K Homology domain-containing protein (LOC100282270), Zea mays

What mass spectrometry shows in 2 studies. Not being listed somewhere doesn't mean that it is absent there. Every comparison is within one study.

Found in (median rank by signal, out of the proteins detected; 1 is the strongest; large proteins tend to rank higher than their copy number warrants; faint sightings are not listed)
root	rank 1500 of 5200 (1 study)
leaf	rank 1000 of 1500 (1 study)

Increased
PEG osmotic stress vs control in tolerant line — leaves of popcorn maize seedlings of the osmotic-tolerant inbred line 1824-2 — 2.4-fold (n=3)